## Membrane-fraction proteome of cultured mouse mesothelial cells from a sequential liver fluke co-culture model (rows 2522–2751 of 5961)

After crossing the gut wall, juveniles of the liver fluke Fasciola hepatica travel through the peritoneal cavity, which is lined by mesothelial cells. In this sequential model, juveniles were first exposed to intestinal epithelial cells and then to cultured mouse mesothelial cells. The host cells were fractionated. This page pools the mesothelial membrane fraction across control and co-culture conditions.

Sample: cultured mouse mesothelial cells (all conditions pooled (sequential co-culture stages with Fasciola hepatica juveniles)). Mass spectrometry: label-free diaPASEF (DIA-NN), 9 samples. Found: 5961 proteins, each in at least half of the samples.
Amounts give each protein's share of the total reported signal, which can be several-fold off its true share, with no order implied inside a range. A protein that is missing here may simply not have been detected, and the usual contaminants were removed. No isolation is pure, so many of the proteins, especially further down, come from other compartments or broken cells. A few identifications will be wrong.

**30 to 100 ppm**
• ATP-binding cassette sub-family A member 2 (Abca2) [P41234]  usual location: endosome membrane and lysosome
• 1-acylglycerol-3-phosphate O-acyltransferase ABHD5 (Abhd5) [Q9DBL9]  usual location: cytoplasm and lipid droplet
• Low molecular weight phosphotyrosine protein phosphatase (Acp1) [Q9D358]  usual location: cytoplasm
• Arf-GAP domain and FG repeat-containing protein 1 (Agfg1) [Q8K2K6]  usual location: nucleus and cytoplasmic vesicle
• Protein argonaute-2 (Ago2) [Q8CJG0]  usual location: cytoplasm and p-body
• 1-acyl-sn-glycerol-3-phosphate acyltransferase gamma (Agpat3) [Q9D517]  usual location: endoplasmic reticulum and nucleus
• Aldehyde dehydrogenase, cytosolic 1 (Aldh1a7/Aldh1a1) [O35945]  usual location: cytoplasm
• Anaphase-promoting complex subunit 1 (Anapc1) [P53995]
• AP-3 complex subunit beta-1 (Ap3b1) [Q9Z1T1]  usual location: cytoplasmic vesicle and clathrin-coated vesicle membrane
• Arfaptin-1 (Arfip1) [G5E8V9]  usual location: Golgi
• ADP-ribosylation factor-related protein 1 (Arfrp1) [Q8BXL7]  usual location: Golgi
• Rho GTPase-activating protein 1 (Arhgap1) [Q5FWK3]  usual location: cytoplasm
• cAMP-regulated phosphoprotein 19 (Arpp19) [P56212]  usual location: cytoplasm
• Set1/Ash2 histone methyltransferase complex subunit ASH2 (Ash2l) [Q91X20]  usual location: nucleus
• Beta-1,3-galactosyltransferase 6 (B3galt6) [Q91Z92]  usual location: Golgi
• Beta-1,4-glucuronyltransferase 1 (B4gat1) [Q8BWP8]  usual location: Golgi
• BAG family molecular chaperone regulator 2 (Bag2) [Q91YN9]
• Pre-mRNA-splicing factor SPF27 (Bcas2) [Q9D287]  usual location: nucleus and nucleolus
• Biorientation of chromosomes in cell division protein 1-like 1 (Bod1l) [E9Q6J5]  usual location: chromosome
• F-box/WD repeat-containing protein 1A (Btrc/Fbxw11) [Q3ULA2]  usual location: cytoplasm and nucleus
• Guided entry of tail-anchored proteins factor CAMLG (Camlg) [P49070]  usual location: endoplasmic reticulum
• Adenylyl cyclase-associated protein 1 (Cap1) [P40124]  usual location: cell membrane
• Carnosine N-methyltransferase (Carnmt1) [Q80UY1]  usual location: cytoplasm and cytosol
• Collagen and calcium-binding EGF domain-containing protein 1 (Ccbe1) [Q3MI99]  usual location: secreted
• Coiled-coil domain-containing protein 12 (Ccdc12) [Q8R344]
• Coiled-coil domain-containing protein 137 (Ccdc137) [Q8R0K4]  usual location: chromosome
• Coiled-coil domain-containing protein 25 (Ccdc25) [Q78PG9]  usual location: cell membrane and endomembrane system
• Coiled-coil domain-containing protein 43 (Ccdc43) [Q9CR29]
• Coiled-coil domain-containing protein 71 (Ccdc71) [Q8VEG0]
• Coiled-coil domain-containing protein 86 (Ccdc86) [Q9JJ89]  usual location: nucleus and chromosome
• Cyclin-K (Ccnk) [O88874]  usual location: nucleus
• Cyclin-Y-like protein 1 (Ccnyl1) [D3YUJ3]  usual location: cell membrane
• Cell cycle progression protein 1 (Ccpg1) [Q640L3]  usual location: cytoplasmic granule membrane
• Copper chaperone for superoxide dismutase (Ccs) [Q9WU84]  usual location: cytoplasm
• Centrin-3 (Cetn3) [O35648]  usual location: cytoplasm and cytoskeleton
• Chromatin assembly factor 1 subunit B (Chaf1b) [Q9D0N7]  usual location: nucleus and cytoplasm
• Charged multivesicular body protein 1a (Chmp1a) [Q921W0]  usual location: cytoplasm and endosome membrane
• Cytoskeleton-associated protein 5 (Ckap5) [A2AGT5]  usual location: cytoplasm and cytoskeleton
• H(+)/Cl(-) exchange transporter 6 (Clcn6) [O35454]  usual location: late endosome membrane
• Polyribonucleotide 5'-hydroxyl-kinase Clp1 (Clp1) [Q99LI9]  usual location: nucleus
• COX assembly mitochondrial protein 2 homolog (Cmc2) [Q8K199]  usual location: mitochondrion
• CCR4-NOT transcription complex subunit 3 (Cnot3) [Q8K0V4]  usual location: nucleus and cytoplasm
• CCR4-NOT transcription complex subunit 9 (Cnot9) [Q9JKY0]  usual location: nucleus and cytoplasm
• Contactin-1 (Cntn1) [P12960]  usual location: cell membrane
• COMM domain-containing protein 3 (Commd3) [Q63829]  usual location: cytoplasm and nucleus
• COP9 signalosome complex subunit 2 (Cops2) [P61202]  usual location: cytoplasm and nucleus
• COP9 signalosome complex subunit 4 (Cops4) [O88544]  usual location: cytoplasm and nucleus
• Cytochrome c oxidase assembly protein COX16 homolog, mitochondrial (Cox16) [Q9CR63]  usual location: mitochondrion
• Cysteine-rich protein 1 (Crip1) [P63254]
• Adapter molecule crk (Crk) [Q64010]  usual location: cytoplasm and cell membrane
• Cullin-4B (Cul4b) [A2A432]  usual location: cytoplasm and nucleus
• Cytoplasmic FMR1-interacting protein 1 (Cyfip1) [Q7TMB8]  usual location: cytoplasm and perinuclear region
• Drebrin-like protein (Dbnl) [Q62418]  usual location: cytoplasm and cytoskeleton
• Trans-1,2-dihydrobenzene-1,2-diol dehydrogenase (Dhdh) [Q9DBB8]
• Pre-mRNA-splicing factor ATP-dependent RNA helicase PRP16 (Dhx38) [Q80X98]
• DnaJ homolog subfamily B member 12 (Dnajb12) [Q9QYI4]  usual location: endoplasmic reticulum and nucleus
• DnaJ homolog subfamily C member 5 (Dnajc5) [P60904]  usual location: cytoplasm and cytosol
• Eukaryotic translation initiation factor 2A (Eif2a) [Q8BJW6]
• Echinoderm microtubule-associated protein-like 4 (Eml4) [Q3UMY5]  usual location: cytoplasm and cytoskeleton
• Endonuclease G, mitochondrial (Endog) [O08600]  usual location: mitochondrion
• Protein 4.1 (Epb41) [P48193]  usual location: nucleus and cytoplasm
• Exosome complex component CSL4 (Exosc1) [Q9DAA6]  usual location: nucleus and nucleolus
• Exosome complex component MTR3 (Exosc6) [Q8BTW3]  usual location: cytoplasm and nucleus
• Acyl-CoA (8-3)-desaturase (Fads1) [Q920L1]  usual location: endoplasmic reticulum and mitochondrion
• Uncharacterized protein FAM241A (Fam241a) [Q9CZL2]  usual location: membrane
• rRNA-processing protein FCF1 homolog (Fcf1) [Q9CTH6]  usual location: nucleus and nucleolus
• Farnesyl pyrophosphate synthase (Fdps) [Q920E5]  usual location: cytoplasm
• Ferredoxin-2, mitochondrial (Fdx2) [Q9CPW2]  usual location: mitochondrion
• Four and a half LIM domains protein 2 (Fhl2) [O70433]  usual location: cytoplasm and nucleus
• Formin-binding protein 4 (Fnbp4) [Q6ZQ03]
• FERM domain-containing protein 8 (Frmd8) [Q3UFK8]  usual location: cytoplasm and cytosol
• Galactose mutarotase (Galm) [Q8K157]  usual location: cytoplasm
• Intron Large complex component GCFC2 (Gcfc2) [Q8BKT3]  usual location: nucleus and nucleoplasm
• GRB10-interacting GYF protein 2 (Gigyf2) [Q6Y7W8]
• Guanine nucleotide-binding protein G(I)/G(S)/G(O) subunit gamma-10 (Gng10) [Q9CXP8]  usual location: cell membrane
• Growth factor receptor-bound protein 2 (Grb2) [Q60631]  usual location: nucleus and cytoplasm
• Glyoxylate reductase/hydroxypyruvate reductase (Grhpr) [Q91Z53]
• Glutathione S-transferase Mu 2 (Gstm2) [P15626]  usual location: cytoplasm
• Glutathione S-transferase Mu 6 (Gstm6) [O35660]  usual location: cytoplasm
• Glutathione S-transferase omega-1 (Gsto1) [O09131]  usual location: cytoplasm and cytosol
• Glucoside xylosyltransferase 1 (Gxylt1) [Q3UHH8]  usual location: membrane
• 5'-deoxynucleotidase HDDC2 (Hddc2) [Q3SXD3]
• HIG1 domain family member 1A, mitochondrial (Higd1a) [Q9JLR9]  usual location: mitochondrion
• Hippocalcin-like protein 1 (Hpcal1) [P62748]  usual location: membrane
• Hyccin (Hycc1) [Q6P9N1]  usual location: cytoplasm and cytosol
• IST1 homolog (Ist1) [Q9CX00]  usual location: cytoplasmic vesicle and cytoplasm
• Pre-mRNA-splicing factor ISY1 homolog (Isy1) [Q69ZQ2]  usual location: nucleus
• Inositol 1,4,5-trisphosphate-gated calcium channel ITPR2 (Itpr2) [Q9Z329]  usual location: endoplasmic reticulum and cytoplasmic vesicle
• Tyrosine-protein kinase JAK1 (Jak1) [P52332]  usual location: endomembrane system
• Kinase D-interacting substrate of 220 kDa (Kidins220) [A0A1Y7VME9]
• Kinesin-like protein KIF21A (Kif21a) [Q9QXL2]  usual location: cytoplasm and cytoskeleton
• Kinesin-like protein KIFC1 (Kifc1) [Q9QWT9]  usual location: nucleus and cytoplasm
• Protein KRI1 homolog (Kri1) [Q8VDQ9]
• Endoribonuclease LACTB2 (Lactb2) [Q99KR3]  usual location: mitochondrion
• La-related protein 7 (Larp7) [Q05CL8]  usual location: nucleus and nucleoplasm
• Plastin-2 (Lcp1) [Q61233]  usual location: cytoplasm and cytoskeleton
• DNA ligase 1 (Lig1) [P37913]  usual location: nucleus
• Lipase maturation factor 2 (Lmf2) [Q8C3X8]  usual location: endoplasmic reticulum
• Leucine-rich repeat-containing protein 57 (Lrrc57) [Q9D1G5]  usual location: membrane
• LYR motif-containing protein 2 (Lyrm2) [Q8R033]  usual location: mitochondrion
• ADP-ribose glycohydrolase MACROD1 (Macrod1) [Q922B1]  usual location: nucleus
• Acyl-coenzyme A thioesterase MBLAC2 (Mblac2) [Q8BL86]  usual location: endoplasmic reticulum and cell membrane
• Membrane-bound acylglycerophosphatidylinositol O-acyltransferase MBOAT7 (Mboat7) [Q8CHK3]  usual location: endoplasmic reticulum
• Malonyl-CoA-acyl carrier protein transacylase, mitochondrial (Mcat) [Q8R3F5]  usual location: mitochondrion
• [F-actin]-monooxygenase MICAL2 (Mical2) [Q8BML1]  usual location: cytoplasm and nucleus
• 55 kDa erythrocyte membrane protein (Mpp1) [P70290]  usual location: cell membrane and cell projection
• Large ribosomal subunit protein mL51 (Mrpl51) [Q9CPY1]  usual location: mitochondrion
• Large ribosomal subunit protein mL63 (Mrpl57) [Q9CQF8]  usual location: mitochondrion
• Small ribosomal subunit protein mS31 (Mrps31) [Q61733]  usual location: mitochondrion
• Methionyl-tRNA formyltransferase, mitochondrial (Mtfmt) [Q9D799]  usual location: mitochondrion
• Bifunctional methylenetetrahydrofolate dehydrogenase/cyclohydrolase 2, mitochondrial (Mthfd2l) [D3YZG8]  usual location: mitochondrion
• MYG1 exonuclease (Myg1) [Q9JK81]  usual location: nucleus and nucleoplasm
• Nicotinamide phosphoribosyltransferase (Nampt) [Q99KQ4]  usual location: nucleus and cytoplasm
• Asparagine--tRNA ligase, cytoplasmic (Nars1) [Q8BP47]  usual location: cytoplasm
• Asparaginyl-tRNA synthetase (Nars2) [Q8BGV0]  usual location: mitochondrion
• NADH dehydrogenase [ubiquinone] 1 alpha subcomplex subunit 7 (Ndufa7) [Q9Z1P6]  usual location: mitochondrion
• NADH dehydrogenase [ubiquinone] 1 alpha subcomplex assembly factor 4 (Ndufaf4) [Q9D1H6]  usual location: mitochondrion and membrane
• NADH dehydrogenase [ubiquinone] 1 beta subcomplex subunit 7 (Ndufb7) [Q9CR61]  usual location: mitochondrion
• Adaptin ear-binding coat-associated protein 1 (Necap1) [Q9CR95]  usual location: cytoplasmic vesicle and clathrin-coated vesicle membrane
• Nischarin (Nisch) [Q80TM9]  usual location: cell membrane and cytoplasm
• NF-kappa-B-repressing factor (Nkrf) [Q8BY02]  usual location: nucleus and nucleolus
• Nucleoside diphosphate kinase 3 (Nme3) [Q9WV85]  usual location: mitochondrion and cytoplasm
• Nucleolar protein 9 (Nop9) [Q8BMC4]
• 5'-nucleotidase domain containing 2 (Nt5dc2) [A0A2I3BR81]
• ADP-sugar pyrophosphatase (Nudt5) [Q9JKX6]  usual location: nucleus
• Nuclear transport factor 2 (Nutf2) [P61971]  usual location: cytoplasm and cytosol
• ORM1-like protein 2 (Ormdl2) [Q9CQZ0]  usual location: endoplasmic reticulum
• Oxysterol-binding protein 1 (Osbp) [Q3B7Z2]  usual location: cytoplasm and cytosol
• Oxysterol-binding protein-related protein 9 (Osbpl9) [A2A8Z1]  usual location: late endosome membrane and Golgi
• Mitochondrial inner membrane protein OXA1L (Oxa1l) [Q8BGA9]  usual location: mitochondrion
• Polyadenylate-binding protein (Pabpc2) [Q62029]
• Serine/threonine-protein kinase PAK 1 (Pak1) [O88643]  usual location: cytoplasm and cell junction
• Beta-parvin (Parvb) [Q9ES46]  usual location: cell junction and focal adhesion
• Procollagen C-endopeptidase enhancer 1 (Pcolce) [Q61398]  usual location: secreted
• [Pyruvate dehydrogenase [acetyl-transferring]]-phosphatase 1, mitochondrial (Pdp1) [Q3UV70]  usual location: mitochondrion
• Prefoldin subunit 1 (Pfdn1) [Q9CWM4]
• Profilin-2 (Pfn2) [Q9JJV2]  usual location: cytoplasm and cytoskeleton
• Phosphopentomutase (Pgm2) [Q7TSV4]  usual location: cytoplasm and cytosol
• GPI alpha-1,2-mannosyltransferase 3 (Pigb) [Q9JJQ0]  usual location: endoplasmic reticulum
• Peptidyl-prolyl cis-trans isomerase (Pin1rt1) [Q3ULQ2]
• Phosphatidylinositol 5-phosphate 4-kinase type-2 gamma (Pip4k2c) [Q91XU3]  usual location: endoplasmic reticulum and cytoplasm
• Pirin (Pir) [Q9D711]  usual location: nucleus and cytoplasm
• 5'-3' exonuclease PLD3 (Pld3) [O35405]  usual location: endoplasmic reticulum and lysosome
• Perilipin-3 (Plin3) [Q9DBG5]  usual location: lipid droplet and endosome membrane
• Probable thioesterase PNKD (Pnkd) [Q69ZP3]  usual location: cell membrane and mitochondrion
• Protein O-glucosyltransferase 2 (Poglut2) [Q9JHP7]  usual location: endoplasmic reticulum
• DNA-directed RNA polymerases I and III subunit RPAC2 (Polr1d) [P97304]  usual location: nucleus and nucleolus
• DNA-directed RNA polymerase I subunit RPA43 (Polr1f) [Q78WZ7]  usual location: nucleus and nucleolus
• DNA-directed RNA polymerase II subunit RPB1 (Polr2a) [P08775]  usual location: nucleus and cytoplasm
• DNA-directed RNA polymerases I, II, and III subunit RPABC5 (Polr2l) [P62876]  usual location: nucleus and nucleolus
• Liprin-beta-1 (Ppfibp1) [Q8C8U0]  usual location: cytoplasm and cell cortex
• Peptidyl-prolyl cis-trans isomerase D (Ppid) [Q9CR16]  usual location: cytoplasm and nucleus
• Protein phosphatase 1 regulatory subunit 7 (Ppp1r7) [Q3UM45]  usual location: nucleus
• Serine/threonine-protein phosphatase 2A 56 kDa regulatory subunit gamma isoform (Ppp2r5c) [Q60996]  usual location: nucleus and chromosome
• 5'-AMP-activated protein kinase subunit beta-1 (Prkab1) [Q9R078]
• 5'-AMP-activated protein kinase subunit gamma-1 (Prkag1) [O54950]
• 26S proteasome non-ATPase regulatory subunit 9 (Psmd9) [Q9CR00]
• Pentatricopeptide repeat-containing protein 2, mitochondrial (Ptcd2) [Q8R3K3]  usual location: mitochondrion
• Tyrosine-protein phosphatase non-receptor type 9 (Ptpn9) [O35239]  usual location: cytoplasm
• Transcriptional activator protein Pur-alpha (Pura) [P42669]  usual location: nucleus
• Peroxidasin homolog (Pxdn) [Q3UQ28]  usual location: secreted and extracellular space
• Pyrroline-5-carboxylate reductase 1, mitochondrial (Pycr1) [Q922W5]  usual location: mitochondrion
• Glycogen phosphorylase, brain form (Pygb) [Q8CI94]
• Transcriptional regulator QRICH1 (Qrich1) [Q3UA37]  usual location: nucleus and cytoplasm
• Ras-related protein Rab-27B (Rab27b) [Q99P58]  usual location: membrane and late endosome
• Rab3 GTPase-activating protein non-catalytic subunit (Rab3gap2) [Q8BMG7]  usual location: cytoplasm and endoplasmic reticulum
• Rab-like protein 3 (Rabl3) [Q9D4V7]
• RNA binding protein fox-1 homolog 2 (Rbfox2) [Q8BP71]  usual location: nucleus and cytoplasm
• Probable RNA-binding protein 19 (Rbm19) [Q8R3C6]  usual location: nucleus and nucleolus
• Pre-mRNA-splicing factor RBM22 (Rbm22) [Q8BHS3]  usual location: nucleus and cytoplasm
• Regulator of chromosome condensation (Rcc1) [Q8VE37]  usual location: nucleus and chromosome
• Mitochondrial Rho GTPase 2 (Rhot2) [Q8JZN7]  usual location: mitochondrion
• Large ribosomal subunit protein eL37 (Rpl37) [Q9D823]  usual location: cytoplasm
• Small COPII coat GTPase SAR1B (Sar1b) [Q9CQC9]  usual location: endoplasmic reticulum and Golgi
• Secretory carrier-associated membrane protein 1 (Scamp1) [Q8K021]  usual location: Golgi and recycling endosome membrane
• SEC14-like protein 1 (Sec14l1) [A8Y5H7]  usual location: cytoplasm and Golgi
• Small glutamine-rich tetratricopeptide repeat-containing protein alpha (Sgta) [Q8BJU0]  usual location: cytoplasm and nucleus
• Endophilin-B2 (Sh3glb2) [Q8R3V5]  usual location: cytoplasm
• Serine hydroxymethyltransferase, cytosolic (Shmt1) [P50431]  usual location: cytoplasm
• Urea transporter 1 (Slc14a1) [Q8VHL0]  usual location: cell membrane and basolateral cell membrane
• Proton-coupled zinc antiporter SLC30A9, mitochondrial (Slc30a9) [Q5IRJ6]  usual location: mitochondrion and nucleus
• Adenosine 3'-phospho 5'-phosphosulfate transporter 1 (Slc35b2) [Q91ZN5]  usual location: Golgi
• Solute carrier family 66 member 3 (Slc66a3) [Q8C6U2]  usual location: membrane
• Structural maintenance of chromosomes flexible hinge domain-containing protein 1 (Smchd1) [Q6P5D8]  usual location: chromosome
• U4/U6.U5 small nuclear ribonucleoprotein 27 kDa protein (Snrnp27) [Q8K194]  usual location: nucleus
• Sorting nexin-30 (Snx30) [Q8CE50]  usual location: early endosome membrane
• Maspardin (Spg21) [Q9CQC8]  usual location: cytoplasm
• Signal recognition particle 14 kDa protein (Srp14) [P16254]  usual location: cytoplasm
• SRSF protein kinase 1 (Srpk1) [O70551]  usual location: cytoplasm and nucleus
• Serine/arginine-rich splicing factor 4 (Srsf4) [Q8VE97]  usual location: nucleus
• E3 ubiquitin-protein ligase CHIP (Stub1) [Q9WUD1]  usual location: cytoplasm and nucleus
• Syntaxin-16 (Stx16) [Q8BVI5]  usual location: Golgi
• Transcription elongation factor SPT5 (Supt5h) [O55201]  usual location: nucleus
• TBC1 domain family member 15 (Tbc1d15) [Q9CXF4]  usual location: cytoplasm
• Testis-expressed protein 264 homolog (Tex264) [E9Q137]  usual location: endoplasmic reticulum and cytoplasmic vesicle
• TGF-beta receptor type-2 (Tgfbr2) [Q62312]  usual location: cell membrane and membrane raft
• Thimet oligopeptidase (Thop1) [Q8C1A5]  usual location: cytoplasm
• Complex I assembly factor TIMMDC1, mitochondrial (Timmdc1) [Q8BUY5]  usual location: mitochondrion
• Transmembrane protein 168 (Tmem168) [Q91VX9]  usual location: nucleus
• Transmembrane protein 245 (Tmem245) [B1AZA5]  usual location: membrane
• Tensin-1 (Tns1) [A0A087WQS0]
• Tenascin XB (Tnxb) [A0A571BG59]
• Targeting protein for Xklp2 (Tpx2) [A2APB8]  usual location: nucleus and cytoplasm
• TRIO and F-actin-binding protein (Triobp) [Q99KW3]  usual location: nucleus and cytoplasm
• Pachytene checkpoint protein 2 homolog (Trip13) [Q3UA06]
• Transient receptor potential cation channel subfamily V member 2 (Trpv2) [Q9WTR1]  usual location: cell membrane and cytoplasm
• Tetratricopeptide repeat domain 13 (Ttc13) [A0A1L1SSC7]
• Golgi apparatus membrane protein TVP23 homolog B (Tvp23b) [Q9D8T4]  usual location: membrane
• Thioredoxin, mitochondrial (Txn2) [P97493]  usual location: mitochondrion
• Ubiquitin-like modifier-activating enzyme 6 (Uba6) [Q8C7R4]
• Ubiquitin-conjugating enzyme E2 J1 (Ube2j1) [Q9JJZ4]  usual location: endoplasmic reticulum
• Ubiquitin-conjugating enzyme E2 K (Ube2k) [P61087]  usual location: cytoplasm
• Ufm1-specific protease 2 (Ufsp2) [Q99K23]  usual location: endoplasmic reticulum and cytoplasm
• U3 small nucleolar RNA-associated protein 6 homolog (Utp6) [Q8VCY6]  usual location: nucleus and nucleolus
• Very low-density lipoprotein receptor (Vldlr) [P98156]  usual location: membrane and clathrin-coated pit
• Vacuolar protein sorting-associated protein 41 homolog (Vps41) [Q5KU39]  usual location: endosome membrane and late endosome membrane
• von Willebrand factor A domain-containing protein 5A (Vwa5a) [Q99KC8]
• WW domain-binding protein 11 (Wbp11) [Q923D5]  usual location: nucleus and cytoplasm
• WW domain-binding protein 2 (Wbp2) [P97765]  usual location: cytoplasm and nucleus
• WD repeat and HMG-box DNA-binding protein 1 (Wdhd1) [P59328]  usual location: nucleus and nucleoplasm
• WD repeat-containing protein 81 (Wdr81) [Q5ND34]  usual location: early endosome membrane and late endosome membrane
• Protein wntless homolog (Wls) [Q6DID7]  usual location: Golgi and cytoplasmic vesicle membrane
• Exportin-T (Xpot) [Q9CRT8]  usual location: nucleus and cytoplasm
• Protein YIF1B (Yif1b) [Q9CX30]  usual location: endoplasmic reticulum and Golgi
• Protein YIPF6 (Yipf6) [Q8BR70]  usual location: Golgi
• Synaptobrevin homolog YKT6 (Ykt6) [Q9CQW1]  usual location: cytoplasm and cytosol
• Zinc finger CCCH domain-containing protein 18 (Zc3h18) [Q0P678]  usual location: nucleus
• Zinc finger CCHC domain-containing protein 3 (Zcchc3) [Q8BPK2]  usual location: cytoplasm
• Palmitoyltransferase ZDHHC21 (Zdhhc21) [Q9D270]  usual location: Golgi and cell membrane
• Centromere/kinetochore protein zw10 homolog (Zw10) [O54692]  usual location: cytoplasm and endoplasmic reticulum